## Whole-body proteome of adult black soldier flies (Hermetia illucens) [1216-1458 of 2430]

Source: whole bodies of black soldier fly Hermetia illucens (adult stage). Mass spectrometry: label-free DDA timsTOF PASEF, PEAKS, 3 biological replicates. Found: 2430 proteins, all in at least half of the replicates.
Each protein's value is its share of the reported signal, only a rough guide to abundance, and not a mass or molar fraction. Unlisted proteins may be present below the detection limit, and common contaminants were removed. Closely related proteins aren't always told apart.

XP_037911106.1 (translocon-associated protein subunit delta): 2.1 ppm; XP_037902543.1 (uncharacterized protein LOC119646227): 2.1 ppm; XP_037912595.1 (uncharacterized protein LOC119652487): 2.1 ppm; XP_037914593.1 (pyruvate dehydrogenase phosphatase regulatory subunit mitochondrial): 2.1 ppm; XP_037910747.1 (PDZ and LIM domain protein Zasp isoform X5): 2.1 ppm; XP_037926206.1 (maltase A1-like): 2.1 ppm; XP_037918458.1 (eukaryotic translation initiation factor 5): 2.1 ppm; XP_037910556.1 (omega-amidase NIT2-like): 2.1 ppm; XP_037907675.1 (aldo-keto reductase family 1 member B1-like): 2.1 ppm; XP_037911940.1 (bacchus): 2.1 ppm; XP_037918884.1 (heat shock protein beta-1 isoform X2): 2.1 ppm; XP_037906920.1 (glycerol-3-phosphate phosphatase-like): 2.1 ppm; XP_037918816.1 (zinc finger protein 512B-like): 2.1 ppm; XP_037905278.1 (endocuticle structural protein SgAbd-6-like): 2.1 ppm; XP_037908356.1 (rutC family protein UK114 isoform X2): 2.1 ppm; XP_037909938.1 (eukaryotic peptide chain release factor GTP-binding subunit ERF3A-like isoform X2): 2.1 ppm; XP_037925577.1 (UV excision repair protein RAD23 homolog A): 2.1 ppm; XP_037912659.1 (elongation factor Ts mitochondrial): 2.1 ppm; XP_037902706.1 (vesicle-associated membrane protein-associated protein B/C-like): 2 ppm; XP_037912994.1 (larval cuticle protein A2B-like): 2 ppm; XP_037926903.1 (transcription factor A mitochondrial): 2 ppm; XP_037927117.1 (ubiquitin-conjugating enzyme E2-17 kDa): 2 ppm.
XP_037922685.1 (uncharacterized protein LOC119658929): 2 ppm; XP_037910455.1 (heterogeneous nuclear ribonucleoprotein 27C): 1.9 ppm; XP_037918617.1 (tubulin beta-3 chain): 1.9 ppm; XP_037910875.1 (general odorant-binding protein 99a-like): 1.9 ppm; XP_037914969.1 (probable arginine--tRNA ligase cytoplasmic): 1.9 ppm; XP_037921239.1 (aminoacylase-1-like): 1.9 ppm; XP_037917052.1 (V-type proton ATPase subunit D 1): 1.9 ppm; XP_037924891.1 (alpha-N-acetylgalactosaminidase): 1.9 ppm; XP_037911591.1 (methylthioribose-1-phosphate isomerase): 1.9 ppm; XP_037916256.1 (galectin-9-like): 1.9 ppm; XP_037923376.1 (phosphatidylinositol transfer protein alpha isoform isoform X1): 1.9 ppm; XP_037904787.1 (RNA-binding protein 1): 1.9 ppm; XP_037922569.1 (nodal modulator 1): 1.9 ppm; XP_037916931.1 (phenoloxidase-activating factor 2-like): 1.9 ppm; XP_037907684.1 (sideroflexin-2): 1.9 ppm; XP_037924363.1 (uncharacterized protein LOC119660057): 1.9 ppm; XP_037912098.1 (cytochrome c oxidase subunit 7A1 mitochondrial-like): 1.9 ppm; XP_037914896.1 (UDP-glucosyltransferase 2-like isoform X1): 1.9 ppm; XP_037907679.1 (aldo-keto reductase family 1 member B1-like): 1.9 ppm; XP_037918064.1 (mitochondrial import inner membrane translocase subunit Tim8): 1.9 ppm; XP_037916013.1 (general odorant-binding protein 99a-like isoform X2): 1.8 ppm; XP_037922598.1 (eIF-2-alpha kinase activator GCN1 isoform X2): 1.8 ppm.
XP_037905471.1 (succinyl-CoA:3-ketoacid-coenzyme A transferase mitochondrial-like isoform X1): 1.8 ppm; XP_037905519.1 (integrin-linked protein kinase homolog pat-4): 1.8 ppm; XP_037905456.1 (protein ERGIC-53): 1.8 ppm; XP_037920804.1 (farnesyl pyrophosphate synthase-like): 1.8 ppm; XP_037919141.1 (eukaryotic translation initiation factor 3 subunit F-1): 1.8 ppm; XP_037904177.1 (RNA-binding protein Rsf1-like): 1.8 ppm; XP_037918549.1 (protein kinase shaggy-like isoform X2): 1.8 ppm; XP_037905550.1 (importin-7): 1.8 ppm; XP_037910097.1 (protein D3-like): 1.8 ppm; XP_037912781.1 (annexin B10-like): 1.8 ppm; XP_037912251.1 (succinate dehydrogenase [ubiquinone] cytochrome b small subunit mitochondrial): 1.8 ppm; XP_037920585.1 (eukaryotic translation initiation factor 3 subunit G-1 isoform X1): 1.8 ppm; XP_037919674.1 (chitooligosaccharidolytic beta-N-acetylglucosaminidase isoform X2): 1.8 ppm; XP_037904208.1 (uncharacterized PE-PGRS family protein PE_PGRS54-like isoform X1): 1.8 ppm; XP_037910804.1 (homogentisate 1 2-dioxygenase isoform X1): 1.8 ppm; XP_037915602.1 (glyoxylate reductase/hydroxypyruvate reductase-like isoform X1): 1.7 ppm; XP_037919756.1 (FK506-binding protein 59 isoform X2): 1.7 ppm; XP_037914611.1 (mitochondrial proton/calcium exchanger protein): 1.7 ppm; XP_037916980.1 (eukaryotic translation initiation factor 3 subunit K): 1.7 ppm; XP_037917745.1 (proteasome subunit beta type-5): 1.7 ppm; XP_037906818.1 (procollagen-lysine 2-oxoglutarate 5-dioxygenase): 1.7 ppm; XP_037910956.1 (probable galactose-1-phosphate uridylyltransferase): 1.7 ppm.
XP_037915669.1 (carboxypeptidase Q-like isoform X1): 1.7 ppm; XP_037919825.1 (AMP deaminase 2 isoform X5): 1.7 ppm; XP_037926874.1 (alpha-aminoadipic semialdehyde synthase mitochondrial): 1.7 ppm; XP_037917855.1 (protein purity of essence): 1.7 ppm; XP_037909636.1 (adenylosuccinate lyase-like): 1.7 ppm; XP_037917454.1 (guanylate kinase isoform X2): 1.7 ppm; XP_037913382.1 (acyl-CoA Delta(11) desaturase): 1.7 ppm; XP_037911097.1 (glutaredoxin 3): 1.7 ppm; XP_037902542.1 (uncharacterized protein LOC119646226): 1.7 ppm; XP_037909558.1 (aminopeptidase N): 1.7 ppm; XP_037907416.1 (transcription factor BTF3 homolog 4-like): 1.7 ppm; XP_037915827.1 (long-chain fatty acid transport protein 4 isoform X2): 1.7 ppm; XP_037911085.1 (tubulin beta-2 chain): 1.7 ppm; XP_037906476.1 (flotillin-1 isoform X5): 1.7 ppm; XP_037913140.1 (esterase E4-like): 1.6 ppm; XP_037916132.1 (general odorant-binding protein 19d-like isoform X2): 1.6 ppm; XP_037923210.1 (putative tricarboxylate transport protein mitochondrial): 1.6 ppm; XP_037905001.1 (hydroxyacylglutathione hydrolase mitochondrial isoform X1): 1.6 ppm; XP_037906001.1 (pupal cuticle protein Edg-78E-like): 1.6 ppm; XP_037905945.1 (mediator of RNA polymerase II transcription subunit 12 isoform X12): 1.6 ppm; XP_037906608.1 (L-lactate dehydrogenase A chain-like): 1.6 ppm; XP_037915297.1 (5-oxoprolinase): 1.6 ppm.
XP_037924552.1 (mesencephalic astrocyte-derived neurotrophic factor homolog): 1.6 ppm; XP_037913389.1 (atlastin isoform X3): 1.6 ppm; XP_037913218.1 (myosin regulatory light chain sqh): 1.6 ppm; XP_037917739.1 (uncharacterized protein LOC119655754): 1.6 ppm; XP_037924400.1 (uncharacterized protein LOC119660095): 1.6 ppm; XP_037913090.1 (synaptic functional regulator FMR1 isoform X2): 1.6 ppm; XP_037923911.1 (probable glutamine--tRNA ligase): 1.6 ppm; XP_037911228.1 (putative oxidoreductase GLYR1 homolog): 1.6 ppm; XP_037912620.1 (larval cuticle protein F1-like isoform X3): 1.6 ppm; XP_037918983.1 (programmed cell death protein 4): 1.6 ppm; XP_037903002.1 (COP9 signalosome complex subunit 4): 1.6 ppm; XP_037912663.1 (mycosubtilin synthase subunit C): 1.6 ppm; XP_037921051.1 (annexin B10 isoform X2): 1.6 ppm; XP_037906265.1 (beta-parvin isoform X1): 1.6 ppm; XP_037920980.1 (sphingomyelin phosphodiesterase-like): 1.5 ppm; XP_037919818.1 (putative sulfiredoxin isoform X2): 1.5 ppm; XP_037919853.1 (alanine aminotransferase 2-like): 1.5 ppm; XP_037919819.1 (membrane-associated progesterone receptor component 1-like): 1.5 ppm; XP_037909899.1 (probable phosphorylase b kinase regulatory subunit beta isoform X4): 1.5 ppm; XP_037912097.1 (lipase 3-like isoform X5): 1.5 ppm; XP_037923456.1 (ADP-ribosylation factor-like protein 8): 1.5 ppm; XP_037921499.1 (protein yellow): 1.5 ppm.
XP_037907014.1 (acyl carrier protein mitochondrial isoform X1): 1.5 ppm; XP_037911586.1 (GILT-like protein 2): 1.5 ppm; XP_037908552.1 (aldo-keto reductase family 1 member B7-like): 1.5 ppm; XP_037924817.1 (glycine N-methyltransferase-like): 1.5 ppm; XP_037915538.1 (uroporphyrinogen decarboxylase isoform X2): 1.5 ppm; XP_037925127.1 (spermidine synthase-like): 1.5 ppm; XP_037922636.1 (tubulin-specific chaperone A): 1.5 ppm; XP_037908355.1 (rutC family protein UK114 isoform X1): 1.4 ppm; XP_037903618.1 (putative fatty acyl-CoA reductase CG5065): 1.4 ppm; XP_037925576.1 (contactin): 1.4 ppm; XP_037922404.1 (signal recognition particle subunit SRP72): 1.4 ppm; XP_037919557.1 (chloride intracellular channel exc-4 isoform X2): 1.4 ppm; XP_037905494.1 (glutactin-like): 1.4 ppm; XP_037913104.1 (phenylalanine--tRNA ligase beta subunit): 1.4 ppm; XP_037904299.1 (inositol monophosphatase 2-like): 1.4 ppm; XP_037926089.1 (ADP-ribosylation factor 2): 1.4 ppm; XP_037919494.1 (uncharacterized protein LOC119656890 isoform X4): 1.4 ppm; XP_037913665.1 (la-related protein 1 isoform X1): 1.4 ppm; XP_037915790.1 (4-coumarate--CoA ligase 1): 1.4 ppm; XP_037915891.1 (uncharacterized protein LOC119654522): 1.4 ppm; XP_037911098.1 (probable prefoldin subunit 5): 1.4 ppm; XP_037908634.1 (probable medium-chain specific acyl-CoA dehydrogenase mitochondrial): 1.4 ppm.
XP_037906303.1 (uncharacterized protein LOC119648606): 1.4 ppm; XP_037915539.1 (death-associated protein 1): 1.4 ppm; XP_037912470.1 (uncharacterized protein LOC119652419): 1.4 ppm; XP_037914747.1 (reticulon-1-A isoform X5): 1.4 ppm; XP_037911986.1 (fibrillin-2-like): 1.4 ppm; XP_037907564.1 (thioredoxin-like protein 1): 1.4 ppm; XP_037925566.1 (Na(+)/H(+) exchange regulatory cofactor NHE-RF1): 1.4 ppm; XP_037925033.1 (acyl-CoA synthetase short-chain family member 3 mitochondrial): 1.4 ppm; XP_037908513.1 (OCIA domain-containing protein 1 isoform X1): 1.4 ppm; XP_037918743.1 (troponin T skeletal muscle isoform X3): 1.4 ppm; XP_037916694.1 (histone H2A-like): 1.3 ppm; XP_037914815.1 (coatomer subunit delta): 1.3 ppm; XP_037923067.1 (charged multivesicular body protein 4c isoform X1): 1.3 ppm; XP_037918804.1 (glutamate dehydrogenase mitochondrial isoform X1): 1.3 ppm; XP_037907502.1 (GMP synthase [glutamine-hydrolyzing]): 1.3 ppm; XP_037925595.1 (glutamine--fructose-6-phosphate aminotransferase [isomerizing] 2 isoform X8): 1.3 ppm; XP_037924512.1 (troponin C isoallergen Bla g 6.0101-like isoform X2): 1.3 ppm; XP_037921607.1 (uncharacterized protein LOC119658336 isoform X2): 1.3 ppm; XP_037902668.1 (sorting nexin-2): 1.3 ppm; XP_037918952.1 (CAD protein): 1.3 ppm; XP_037925169.1 (ribosome-binding protein 1 isoform X3): 1.3 ppm; XP_037915625.1 (54S ribosomal protein L12 mitochondrial): 1.3 ppm.
XP_037919263.1 (leucine-rich repeat extensin-like protein 5): 1.3 ppm; XP_037919787.1 (palmitoyl-protein thioesterase 1): 1.3 ppm; XP_037921238.1 (aminoacylase-1-like): 1.3 ppm; XP_037911199.1 (phosphotriesterase-related protein-like): 1.3 ppm; XP_037904529.1 (ubiquitin carboxyl-terminal hydrolase 47 isoform X2): 1.3 ppm; XP_037911335.1 (very long-chain-fatty-acid--CoA ligase bubblegum-like): 1.3 ppm; XP_037904327.1 (neurexin-4 isoform X1): 1.3 ppm; XP_037907287.1 (hsp90 co-chaperone Cdc37): 1.3 ppm; XP_037919184.1 (dual specificity protein phosphatase 13 isoform X1): 1.3 ppm; XP_037905167.1 (neurocalcin homolog): 1.3 ppm; XP_037925784.1 (SAM50-like protein CG7639): 1.3 ppm; XP_037923878.1 (DNA damage-binding protein 1): 1.3 ppm; XP_037915413.1 (UDP-glycosyltransferase UGT5): 1.3 ppm; XP_037918159.1 (uncharacterized protein LOC119655990): 1.3 ppm; XP_037903588.1 (gamma-butyrobetaine dioxygenase-like isoform X2): 1.3 ppm; XP_037920231.1 (uncharacterized protein LOC119657410): 1.3 ppm; XP_037914201.1 (maltase A1): 1.3 ppm; XP_037904913.1 (poly(rC)-binding protein 3 isoform X2): 1.2 ppm; XP_037913854.1 (farnesol dehydrogenase-like): 1.2 ppm; XP_037912574.1 (huntingtin-interacting protein K isoform X1): 1.2 ppm; XP_037920135.1 (probable nuclear transport factor 2 isoform X1): 1.2 ppm; XP_037912411.1 (mitochondrial fission 1 protein isoform X2): 1.2 ppm.
XP_037912288.1 (V-type proton ATPase 116 kDa subunit a1 isoform X3): 1.2 ppm; XP_037924228.1 (venom protease-like): 1.2 ppm; XP_037912890.1 (probable low-specificity L-threonine aldolase 2): 1.2 ppm; XP_037922731.1 (inactive serine protease scarface): 1.2 ppm; XP_037905373.1 (eukaryotic translation initiation factor 5B): 1.2 ppm; XP_037918009.1 (probable cytochrome P450 6g2): 1.2 ppm; XP_037911265.1 (methionine aminopeptidase 1): 1.2 ppm; XP_037923852.1 (transcription factor BTF3 homolog 4): 1.2 ppm; XP_037918889.1 (mitochondrial import inner membrane translocase subunit Tim9): 1.2 ppm; XP_037917737.1 (1-phosphatidylinositol 4 5-bisphosphate phosphodiesterase isoform X1): 1.2 ppm; XP_037906670.1 (rho GDP-dissociation inhibitor 1 isoform X3): 1.2 ppm; XP_037919800.1 (endocuticle structural glycoprotein SgAbd-1-like): 1.2 ppm; XP_037920802.1 (protein-L-isoaspartate(D-aspartate) O-methyltransferase): 1.2 ppm; XP_037902482.1 (farnesyl pyrophosphate synthase-like): 1.2 ppm; XP_037908687.1 (multiple inositol polyphosphate phosphatase 1-like): 1.2 ppm; XP_037915864.1 (alpha-amylase A-like): 1.1 ppm; XP_037916578.1 (uncharacterized protein LOC119654986 isoform X3): 1.1 ppm; XP_037911390.1 (ATP-dependent RNA helicase vasa): 1.1 ppm; XP_037913685.1 (integral membrane protein 2A): 1.1 ppm; XP_037917536.1 (NADH dehydrogenase [ubiquinone] 1 beta subcomplex subunit 3): 1.1 ppm; XP_037917353.1 (invertebrate-type lysozyme 3-like isoform X2): 1.1 ppm; XP_037903605.1 (protein seele): 1.1 ppm.
XP_037910991.1 (putative E3 ubiquitin-protein ligase LIN): 1.1 ppm; XP_037914935.1 (protein kinase C brain isozyme isoform X1): 1.1 ppm; XP_037920159.1 (low-density lipoprotein receptor-related protein 2): 1.1 ppm; XP_037924896.1 (transmembrane emp24 domain-containing protein eca): 1.1 ppm; XP_037919442.1 (thymosin beta isoform X2): 1.1 ppm; XP_037916612.1 (proteasomal ubiquitin receptor ADRM1 homolog isoform X1): 1.1 ppm; XP_037917276.1 (ATP-dependent RNA helicase Ddx1): 1.1 ppm; XP_037920333.1 (uncharacterized protein LOC119657483): 1.1 ppm; XP_037908745.1 (ras-related protein Rab-8A): 1.1 ppm; XP_037909965.1 (excitatory amino acid transporter 1): 1.1 ppm; XP_037918809.1 (protein SEC13 homolog): 1.1 ppm; XP_037913932.1 (protein DDI1 homolog 2): 1.1 ppm; XP_037912953.1 (general odorant-binding protein 99a-like): 1.1 ppm; XP_037911900.1 (farnesol dehydrogenase-like): 1.1 ppm; XP_037905916.1 (ADP-ribose glycohydrolase OARD1-like): 1.1 ppm; XP_037925824.1 ('5''-nucleotidase domain-containing protein 3 isoform X1): 1.1 ppm; XP_037915919.1 (nucleolar protein 58): 1.1 ppm; XP_037902410.1 (mitochondrial potassium channel ATP-binding subunit): 1.1 ppm; XP_037906783.1 (spermine synthase isoform X2): 1.1 ppm; XP_037915581.1 (activator of 90 kDa heat shock protein ATPase homolog 1): 1 ppm; XP_037914450.1 (heterogeneous nuclear ribonucleoprotein U isoform X2): 1 ppm; XP_037909044.1 (heat shock protein 27-like): 1 ppm.
XP_037923343.1 (PI-actitoxin-Aeq3c-like): 1 ppm; XP_037920826.1 (28 kDa ribonucleoprotein chloroplastic): 1 ppm; XP_037925836.1 (myotrophin): 1 ppm; XP_037916848.1 (beta-1 3-glucan-binding protein-like): 1 ppm; XP_037919045.1 (signal peptidase complex catalytic subunit SEC11A): 1 ppm; XP_037903764.1 (uncharacterized protein LOC119647079): 1 ppm; XP_037909905.1 (serine protease 7-like): 1 ppm; XP_037904022.1 (acidic leucine-rich nuclear phosphoprotein 32 family member A isoform X1): 1 ppm; XP_037916668.1 (lachesin-like): 1 ppm; XP_037915433.1 (galactokinase-like isoform X2): 1 ppm; XP_037921827.1 (microtubule-associated protein tau isoform X5): 1 ppm; XP_037925850.1 (intracellular protein transport protein USO1 isoform X1): 1 ppm; XP_037921993.1 (probable 2-oxoglutarate dehydrogenase E1 component DHKTD1 homolog mitochondrial): 1 ppm; XP_037907285.1 (signal recognition particle subunit SRP68): 1 ppm; XP_037912625.1 (protein NATD1 isoform X2): 1 ppm; XP_037921556.1 (uncharacterized protein LOC119658310 isoform X9): 1 ppm; XP_037921970.1 (ER membrane protein complex subunit 1 isoform X2): 1 ppm; XP_037916847.1 (transferrin-like): 1 ppm; XP_037905810.1 (glycine cleavage system H protein mitochondrial): 1 ppm; XP_037919668.1 (ras-related protein Rab-10): 1 ppm; XP_037906913.1 (glycerol kinase): 1 ppm; XP_037903118.1 (elongin-B): 1 ppm.
XP_037922805.1 (alpha-tocopherol transfer protein-like isoform X1): 1 ppm.